== Stalled ribosome sensor GCN1 (GCN1), Homo sapiens [Q92616] (entries 1 to 273 of 1094) ==

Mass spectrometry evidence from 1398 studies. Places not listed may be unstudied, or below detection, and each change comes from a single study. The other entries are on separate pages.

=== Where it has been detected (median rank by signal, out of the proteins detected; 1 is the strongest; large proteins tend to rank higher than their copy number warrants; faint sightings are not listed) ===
- cervical squamous cell carcinoma cells [rank 13 of 6300 (1 study)]
- MCF7 and T47D cells [rank 19 of 7400 (1 study)]
- giant cell tumor of bone cells [rank 19 of 7000 (1 study)]
- 1BR3-hTERT cells [rank 25 of 7400 (1 study)]
- SNU-C5 cells (Homo sapiens with Escherichia coli) [rank 29 of 9100 (1 study)]
- JJN-3 cells [rank 28 of 8400 (1 study)]
- MDA-MB-231-LM2 cells [rank 24 of 5600 (1 study)]
- OCI-Ly1 cells [rank 30 of 7900 (1 study)]
- urothelial tumoroids [rank 21 of 3800 (1 study)]
- ovarian clear cell carcinoma cells [rank 27 of 6100 (1 study)]
- SNU-C5 cells [rank 31 of 8000 (1 study)]
- GSC456 glioblastoma stem cells [rank 30 of 7000 (1 study)]
- RC-K8 cells [rank 32 of 7800 (1 study)]
- NCI-H929 cells [rank 36 of 8500 (1 study)]
- lymphoblastoid cells [rank 24 of 3600 (2 studies, 20 to 29)]
- urothelial tumor cells [rank 25 of 3700 (1 study)]
- D283 Med cells [rank 45 of 9600 (1 study)]
- A549-hACE2 cells (Homo sapiens with Severe acute respiratory syndrome coronavirus 2) [rank 39 of 6700 (1 study)]
- A549-hACE2 cells [rank 39 of 6700 (1 study)]
- A549 cells (Homo sapiens with Simian adenovirus Y25 with Severe acute respiratory syndrome coronavirus 2) [rank 43 of 6400 (1 study)]
- TEX cells [rank 45 of 6800 (1 study)]
- mesangial cells [rank 46 of 6800 (1 study)]
- NALM-6 cells [rank 51 of 8100 (1 study)]
- THP-1 macrophages (Homo sapiens with Vaccinia virus) [rank 49 of 7200 (1 study)]
- testis [rank 44 of 5700 (1 study)]
- K029A cells [rank 49 of 6600 (1 study)]
- HFFF2 cells (Homo sapiens with Human betaherpesvirus 5) [rank 50 of 6800 (1 study)]
- endothelial cells [rank 40 of 4300 (1 study)]
- MEL202 R625G-DEG cells [rank 56 of 7900 (1 study)]
- osteosarcoma cells [rank 54 of 7100 (1 study)]
- Ewing sarcoma xenograft tumors (Homo sapiens with Mus musculus) [rank 49 of 5600 (1 study)]
- iPSC-derived neuronal cells [rank 58 of 7600 (1 study)]
- renal proximal tubular epithelial cells (Homo sapiens with BK polyomavirus) [rank 58 of 7500 (1 study)]
- MRC-5 cells (Homo sapiens with Simian adenovirus Y25 with Severe acute respiratory syndrome coronavirus 2) [rank 56 of 5900 (1 study)]
- SW1710 cells [rank 37 of 2500 (1 study)]
- osteoblasts [rank 62 of 7100 (1 study)]
- A549 cells (Homo sapiens with Human adenovirus C serotype 5) [rank 56 of 5600 (1 study)]
- renal proximal tubular epithelial cells [rank 65 of 7500 (1 study)]
- NCI-H1568 cells [rank 64 of 7200 (1 study)]
- stem cell-derived cerebral organoids [rank 58 of 5600 (1 study)]
- GP2d cells [rank 63 of 6200 (1 study)]
- cancer cell lines [rank 68 of 6900 (2 studies, 21 to 120)]
- HFFF-TERT fibroblasts [rank 70 of 6900 (2 studies, 62 to 77)]
- HFFF2 cells [rank 69 of 6700 (1 study)]
- KBM-7 cells [rank 74 of 7500 (1 study)]
- HFFF-TERT fibroblasts (Homo sapiens with Vaccinia virus) [rank 71 of 6900 (2 studies, 65 to 77)]
- KM12L4a cells [rank 64 of 5600 (1 study)]
- kidney tubular epithelial cells [rank 83 of 9200 (1 study)]
- fibroblasts (Homo sapiens with Murine respirovirus) [rank 76 of 7300 (1 study)]
- HFFF-TERT fibroblasts (Homo sapiens with Human betaherpesvirus 5) [rank 74 of 7000 (2 studies, 59 to 90)]
- HCCLM3 cells [rank 69 of 5800 (1 study)]
- bladder cancer cell lines [rank 67 of 4900 (1 study)]
- urothelial cells (Homo sapiens with BK polyomavirus) [rank 84 of 7500 (1 study)]
- 1321N1 cells [rank 100 of 11000 (1 study)]
- urothelial cells [rank 88 of 7500 (1 study)]
- RERF-LC-KJ cells [rank 58 of 3300 (1 study)]
- ML-2 cells [rank 82 of 5800 (1 study)]
- iPSC-derived neural cells [rank 99 of 8300 (1 study)]
- Panc 10.05 cells [rank 81 of 5500 (1 study)]
- TIG-3 cells [rank 91 of 6700 (1 study)]
- iPS cells [rank 65 of 3400 (5 studies, 53 to 1100)]
- pleura [rank 84 of 5500 (1 study)]
- naive pluripotent stem cells [rank 77 of 4300 (1 study)]
- cultured cancer cells [rank 110 of 8300 (1 study)]
- HFFF-TERT fibroblasts (Homo sapiens with human cytomegalovirus) [rank 91 of 5800 (1 study)]
- fibroblasts (Homo sapiens with human cytomegalovirus) [rank 98 of 6600 (1 study)]
- SNU-423 cells [rank 98 of 6600 (1 study)]
- Tig120 fibroblasts [rank 73 of 3500 (1 study)]
- Hep3B2.1-7 cells [rank 100 of 6600 (1 study)]
- AsPC-1 cells [rank 80 of 4000 (3 studies, 68 to 360)]
- Huh7 cells (Homo sapiens with MERS coronavirus) [rank 110 of 6900 (1 study)]
- NCM460 cells [rank 48 of 1300 (1 study)]
- Huh7 cells (Homo sapiens with SARS coronavirus) [rank 110 of 6500 (1 study)]
- JeKo-1 cells [rank 110 of 5500 (1 study)]
- Patu-T cells [rank 78 of 2800 (1 study)]
- embryoid bodies [rank 130 of 7200 (1 study)]
- cultured breast cell line [rank 130 of 6900 (1 study)]
- OKF6/TERT1 cells [rank 100 of 4100 (1 study)]
- low-grade serous ovarian cancer cells [rank 91 of 3400 (1 study)]
- hepatic progenitor cells [rank 91 of 3400 (1 study)]
- Ewing sarcoma cells [rank 140 of 7300 (1 study)]
- SKOV3-IP1 cells [rank 130 of 6300 (1 study)]
- bone marrow mesenchymal stem cells [rank 130 of 5500 (2 studies, 44 to 210)]
- CHME3 cells [rank 100 of 3800 (1 study)]
- placenta barrier model [rank 140 of 7000 (1 study)]
- SW480 and SW620 cells [rank 110 of 3700 (1 study)]
- SET-2 cells [rank 140 of 5900 (1 study)]
- A549 cells (Homo sapiens with Influenza B virus) [rank 130 of 5300 (1 study)]
- UPMD2 cells [rank 110 of 3200 (1 study)]
- pericytes [rank 160 of 6500 (1 study)]
- PC-3 cells [rank 150 of 5800 (10 studies, middle half 140 to 560)]
- EOL-1 cells [rank 150 of 5900 (1 study)]
- MDA-MB-468 cells [rank 150 of 5600 (5 studies, 23 to 450)]
- LS180 cells [rank 210 of 11000 (1 study)]
- nasal mucosa [rank 130 of 4000 (1 study)]
- COR-L24 cells [rank 180 of 8500 (1 study)]
- LN-18 cells [rank 96 of 2300 (1 study)]
- SD-1 cells [rank 150 of 5700 (1 study)]
- MKN45 cells [rank 100 of 2400 (1 study)]
- tumor [rank 160 of 6200 (1 study)]
- 293T cells (Homo sapiens with Severe acute respiratory syndrome coronavirus 2) [rank 190 of 7600 (1 study)]
- A673 cells [rank 170 of 5900 (2 studies, 70 to 260)]
- lentoid bodies [rank 200 of 8700 (1 study)]
- GAMG cells [rank 190 of 7000 (2 studies, 110 to 260)]
- SW1990 cells [rank 190 of 7000 (1 study)]
- MM6 cells [rank 170 of 5900 (1 study)]
- synovial membrane [rank 190 of 7000 (1 study)]
- organotypic epidermis [rank 190 of 6700 (1 study)]
- ME-1 cells [rank 170 of 5800 (1 study)]
- HEL92.1.7 cells [rank 180 of 5800 (1 study)]
- TT cells [rank 210 of 8100 (1 study)]
- UPMM3 cells [rank 130 of 3200 (1 study)]
- RKO cells [rank 180 of 5200 (9 studies, middle half 120 to 230)]
- PLB-985 cells [rank 190 of 5900 (1 study)]
- Kasumi-1 cells [rank 160 of 4500 (3 studies, 110 to 170)]
- HFE145 cells [rank 120 of 2400 (1 study)]
- UT-7 cells [rank 190 of 5900 (1 study)]
- fibroblasts (Homo sapiens with Human betaherpesvirus 5) [rank 200 of 6900 (1 study)]
- pericytes (Homo sapiens with Human immunodeficiency virus 1 with Severe acute respiratory syndrome coronavirus 2) [rank 200 of 6500 (1 study)]
- NB4 cells [rank 170 of 4900 (2 studies, 170 to 180)]
- KYSE-270 cells [rank 230 of 8300 (1 study)]
- 293T cells [rank 190 of 5400 (2 studies, 180 to 190)]
- LNCaP AI cells [rank 210 of 6700 (1 study)]
- H4 neuroglioma cells [rank 150 of 3500 (1 study)]
- LS1034 cells [rank 230 of 7900 (1 study)]
- SCC61 cells [rank 150 of 3300 (1 study)]
- intestinal epithelial cell monolayers [rank 190 of 5500 (1 study)]
- RMG-1 cells [rank 130 of 2500 (1 study)]
- UM-UC-3 cells [rank 170 of 4100 (2 studies, 55 to 280)]
- KG-1 cells [rank 210 of 6000 (1 study)]
- gastric cancer cell lines [rank 230 of 7500 (1 study)]
- OCI-AML5 cells [rank 210 of 5900 (1 study)]
- KG-1a cells [rank 210 of 6000 (1 study)]
- HFF cells infected with parasites (Toxoplasma gondii with Homo sapiens) [rank 170 of 4000 (1 study)]
- UPMM2 cells [rank 150 of 3000 (1 study)]
- SCaBER cells [rank 200 of 5400 (1 study)]
- Caco-2 cells (Homo sapiens with Severe acute respiratory syndrome coronavirus 2) [rank 200 of 5100 (4 studies, 63 to 360)]
- iPSC-derived astrocytes (Homo sapiens with JC polyomavirus) [rank 240 of 7600 (1 study)]
- SGBS preadipocytes [rank 140 of 2600 (1 study)]
- hepatic stellate cells [rank 230 of 6400 (1 study)]
- Mono-Mac-6 cells [rank 220 of 6000 (1 study)]
- ABC-1 cells [rank 160 of 3300 (1 study)]
- BJ fibroblasts [rank 140 of 2500 (1 study)]
- tumor pericytes [rank 220 of 5600 (1 study)]
- hepatocyte-like cells [rank 160 of 3300 (1 study)]
- A549 cells (Homo sapiens with Influenza A virus) [rank 240 of 7100 (4 studies, 160 to 810)]
- synovial fibroblasts [rank 220 of 6000 (1 study)]
- SIG-M5 cells [rank 220 of 5800 (1 study)]
- OECM-1 cells [rank 240 of 6700 (1 study)]
- liver sinusoidal endothelial cells [rank 240 of 6800 (1 study)]
- H1792 cells [rank 160 of 2900 (1 study)]
- retinal pigment epithelium [rank 250 of 7100 (1 study)]
- enteroids [rank 240 of 6300 (1 study)]
- RS4;11 cells [rank 230 of 5800 (1 study)]
- pericytes (Homo sapiens with Severe acute respiratory syndrome coronavirus 2) [rank 250 of 6500 (1 study)]
- SCC13 cells [rank 200 of 4400 (1 study)]
- A549-ACE2 cells [rank 230 of 5700 (3 studies, 140 to 790)]
- BJ-5ta cells [rank 250 of 6400 (1 study)]
- HLE-B3 cells [rank 210 of 4600 (1 study)]
- A549 cells [rank 240 of 6200 (32 studies, middle half 140 to 580)]
- pancreatic stellate cells [rank 200 of 4200 (1 study)]
- LM3 cells [rank 230 of 5300 (1 study)]
- U2OS cells [rank 220 of 5000 (19 studies, middle half 72 to 800)]
- NUGC-4 cells [rank 150 of 2300 (1 study)]
- A549-ACE2 cells (Homo sapiens with Severe acute respiratory syndrome coronavirus 2) [rank 240 of 5700 (3 studies, 120 to 840)]
- HFF-1 cells (Homo sapiens with Human betaherpesvirus 5) [rank 230 of 5100 (1 study)]
- NCI-H838 cells [rank 180 of 3100 (1 study)]
- 92-1 cells [rank 180 of 2900 (1 study)]
- NUGC cells [rank 150 of 2200 (1 study)]
- HCT116 cells [rank 230 of 5100 (34 studies, middle half 140 to 620)]
- bone marrow stromal stem cells [rank 200 of 3700 (1 study)]
- BT-549 cells [rank 250 of 5900 (4 studies, 160 to 1000)]
- Burkitt lymphoma tumor [rank 230 of 4900 (1 study)]
- Huh7 xenograft tumor (Homo sapiens with Mus musculus) [rank 220 of 4400 (1 study)]
- MOLT-4 cells [rank 250 of 5600 (2 studies, 220 to 290)]
- differentiated neural progenitor cells [rank 260 of 5900 (1 study)]
- SUM159PT cells [rank 250 of 5600 (5 studies, 19 to 1000)]
- HPNE cells [rank 240 of 4900 (1 study)]
- MKL-1 cells (Homo sapiens with Merkel cell polyomavirus) [rank 210 of 3900 (1 study)]
- H4 cells [rank 240 of 5100 (1 study)]
- HaCaT cells (Homo sapiens with Human alphaherpesvirus 1) [rank 260 of 5800 (1 study)]
- BxPC-3 cells [rank 200 of 3300 (3 studies, 200 to 520)]
- PNT1A cells [rank 250 of 5300 (1 study)]
- PL-21 cells [rank 260 of 5700 (1 study)]
- A1847 cells [rank 230 of 4400 (1 study)]
- KM12 cells [rank 260 of 5500 (2 studies, 170 to 340)]
- SUIT-2.028 cells [rank 150 of 1700 (1 study)]
- LNCaP cells [rank 250 of 5000 (8 studies, middle half 78 to 440)]
- KMS-34 cells [rank 240 of 4700 (1 study)]
- A549 cells (Homo sapiens with Severe acute respiratory syndrome coronavirus 2) [rank 230 of 4100 (4 studies, 82 to 840)]
- SiHa cells (Homo sapiens with Human papillomavirus type 16) [rank 220 of 3900 (1 study)]
- Caco-2 cells [rank 250 of 4500 (7 studies, 150 to 960)]
- N/TERT keratinocytes [rank 250 of 4700 (1 study)]
- valve interstitial cells [rank 320 of 7600 (1 study)]
- OCI-AML2 cells [rank 270 of 5200 (2 studies, 210 to 330)]
- OSU-CLL cells [rank 110 of 840 (1 study)]
- SW1463 cells [rank 350 of 8600 (1 study)]
- iPSC-derived myoblasts [rank 280 of 5700 (1 study)]
- Merkel cell carcinoma xenograft tumor (Homo sapiens with Mus musculus) [rank 390 of 11000 (1 study)]
- MKN cells [rank 180 of 2200 (1 study)]
- Expi293F cells [rank 220 of 3400 (1 study)]
- WM239A cells [rank 330 of 7200 (1 study)]
- iPSC-derived cardiac cells [rank 320 of 6800 (1 study)]
- U1 cells (Homo sapiens with Human immunodeficiency virus 1) [rank 310 of 6400 (1 study)]
- SU.86.86 cells [rank 350 of 7900 (1 study)]
- pancreatic neuroendocrine neoplasm [rank 340 of 7000 (1 study)]
- H9 embryonic stem cells [rank 270 of 4600 (1 study)]
- SK-N-SH cells (Homo sapiens with Severe acute respiratory syndrome coronavirus 2) [rank 280 of 4600 (1 study)]
- embryonic stem cells [rank 350 of 7100 (6 studies, 44 to 1000)]
- dermal lymphatic endothelial cells [rank 280 of 4600 (1 study)]
- Ramos cells [rank 280 of 4500 (5 studies, 120 to 970)]
- epidermis of skin equivalent [rank 260 of 3700 (1 study)]
- SeAx cells [rank 250 of 3500 (1 study)]
- ovarian carcinoma [rank 280 of 4400 (1 study)]
- Calu-3 cells (Homo sapiens with Severe acute respiratory syndrome coronavirus 2) [rank 370 of 7400 (4 studies, 61 to 1100)]
- MDA-MB-231 cells [rank 280 of 4100 (40 studies, middle half 120 to 840)]
- HUVEC-CS cells [rank 330 of 5900 (1 study)]
- NT2-D1 cells [rank 300 of 4800 (1 study)]
- C-28/I2 cells [rank 270 of 3800 (1 study)]
- VM-Cub-1 cells [rank 220 of 2400 (1 study)]
- ChiPS4 cells [rank 280 of 3900 (1 study)]
- internal thoracic artery endothelial cells [rank 250 of 3000 (1 study)]
- iPSC-derived retinal pigment epithelium [rank 390 of 7600 (1 study)]
- hTERT RPE-1 cells [rank 380 of 7100 (3 studies, 44 to 960)]
- acute myeloid leukemia cells [rank 300 of 4300 (1 study)]
- JSQ-3 cells [rank 260 of 3300 (1 study)]
- prostate cancer cells [rank 390 of 7100 (3 studies, 54 to 600)]
- proximal tubular epithelial cells [rank 370 of 6400 (1 study)]
- HepAD38 cells [rank 310 of 4400 (1 study)]
- NCI-H660 cells [rank 460 of 9500 (1 study)]
- activated CD4+ T cells [rank 280 of 3400 (1 study)]
- LNCaP-abl cells [rank 200 of 1900 (1 study)]
- PSN1 cells [rank 440 of 8900 (1 study)]
- iPSC-derived cardioids [rank 320 of 4600 (1 study)]
- WaGa cells (Homo sapiens with Merkel cell polyomavirus) [rank 310 of 4200 (1 study)]
- HL-60 cells [rank 330 of 4600 (6 studies, 98 to 1300)]
- mesenchymal stem cells [rank 340 of 4800 (4 studies, 67 to 1200)]
- kidney tubulointerstitium [rank 400 of 6800 (1 study)]
- midbrain organoids [rank 390 of 6300 (1 study)]
- A-498 cells [rank 360 of 5300 (2 studies, 110 to 620)]
- Panc-1 cells [rank 380 of 5600 (8 studies, middle half 320 to 560)]
- HFE cells [rank 210 of 1700 (1 study)]
- Hs 578T cells [rank 380 of 5600 (2 studies, 340 to 420)]
- MRC-5 cells [rank 300 of 3500 (3 studies, 51 to 830)]
- NCH82 cells [rank 260 of 2600 (1 study)]
- SKM-1 cells [rank 390 of 6000 (1 study)]
- SK-MEL-28 cells [rank 430 of 7000 (2 studies, 150 to 710)]
- CD34+ hematopoietic stem/progenitor cells [rank 430 of 7000 (1 study)]
- PeTa cells [rank 310 of 3700 (1 study)]
- dermal microvascular endothelial cells [rank 420 of 6700 (2 studies, 57 to 790)]
- meibomian gland carcinoma cells [rank 320 of 3800 (1 study)]
- Huh7 cells (Homo sapiens with Severe acute respiratory syndrome coronavirus 2) [rank 410 of 5900 (2 studies, 240 to 570)]
- THP-1 cells (Homo sapiens with Semliki Forest virus) [rank 370 of 4900 (1 study)]
- U937 cells [rank 390 of 5400 (6 studies, 45 to 1500)]
- HBEC3-KT cells [rank 370 of 4600 (1 study)]
- ACH-3P cells [rank 280 of 2600 (1 study)]
- PL45 cells [rank 270 of 2500 (1 study)]
- ACHN cells [rank 320 of 3400 (1 study)]
- DLD-1 cells [rank 340 of 3800 (9 studies, middle half 290 to 590)]
- bronchial epithelial cells (Homo sapiens with Severe acute respiratory syndrome-related coronavirus) [rank 410 of 5400 (1 study)]
- SK-N-BE(2) cells (Homo sapiens with Human alphaherpesvirus 3) [rank 420 of 5600 (1 study)]
- lung tumor [rank 390 of 4700 (5 studies, 78 to 2900)]
- UMRC-2 cells [rank 280 of 2400 (1 study)]
- OCI-AML3 cells [rank 370 of 4300 (3 studies, 240 to 1200)]
- ovarian tumor [rank 480 of 7300 (3 studies, 330 to 1100)]
- HEK293T cells (Homo sapiens with Severe acute respiratory syndrome coronavirus 2) [rank 410 of 5200 (1 study)]
- bronchial epithelial cells (Homo sapiens with Severe acute respiratory syndrome coronavirus 2) [rank 420 of 5400 (1 study)]
- MFM223 and MDA-MB-231 cells [rank 480 of 6900 (1 study)]
- low-grade serous ovarian carcinoma cell lines [rank 430 of 5500 (1 study)]
- trophectoderm stem cells [rank 320 of 3000 (1 study)]
- cancer-associated fibroblasts [rank 480 of 6700 (2 studies, 59 to 900)]
- T-REx-293 cells [rank 490 of 7100 (2 studies, 190 to 790)]
- luminal progenitor cells [rank 450 of 5800 (1 study)]